Arhgap26 Rho GTPase-activating protein 26, Rattus norvegicus

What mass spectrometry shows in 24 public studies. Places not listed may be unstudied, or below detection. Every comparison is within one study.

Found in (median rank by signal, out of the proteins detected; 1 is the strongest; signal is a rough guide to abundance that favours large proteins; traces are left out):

- cerebellum molecular layer; rank 790 of 5100 (1 study)
- cultured neuronal cells; rank 1300 of 6300 (1 study)
- cerebellar white matter; rank 1400 of 4900 (1 study)
- brain; rank 1800 of 5400 (2 studies, 1500 to 2100)
- medial amygdala; rank 1700 of 4500 (1 study)
- nucleus accumbens; rank 2000 of 5900 (2 studies, 920 to 3100)
- hippocampus; rank 2300 of 5600 (5 studies, 1300 to 3500)
- frontal cortex; rank 2400 of 5800 (2 studies, 1500 to 3300)
- spinal cord; rank 2700 of 6900 (2 studies, 1500 to 3900)
- Sertoli cells; rank 2500 of 4400 (1 study)
- neurointermediate lobe of pituitary; rank 3600 of 7400 (2 studies, 2800 to 4400)
- INS-1 cells; rank 3000 of 5000 (1 study)
- medial prefrontal cortex; rank 2900 of 4500 (1 study)
- spermatocytes; rank 2800 of 4300 (1 study)
- kidney; rank 4100 of 7600 (2 studies, 4000 to 4300)
- heart; rank 4500 of 6700 (1 study)

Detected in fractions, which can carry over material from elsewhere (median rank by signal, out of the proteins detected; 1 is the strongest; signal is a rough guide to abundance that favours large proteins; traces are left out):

- cultured neuronal cells, culture medium; rank 290 of 2900 (1 study)
- frontal cortex, synaptosomes; rank 1300 of 6700 (1 study)
- brain, synaptic vesicles; rank 950 of 3200 (1 study)

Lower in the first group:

- Tbx18 transduction vs GFP transduction [neonatal rat ventricular myocytes in culture]: 1.7× (n=5)

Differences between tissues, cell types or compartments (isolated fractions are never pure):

- synaptic vesicle fraction vs synaptosome fraction [Rattus norvegicus brain]: 2.4× higher (n=3)
- brain vs liver [Rattus norvegicus]: quantified only in brain (n=3)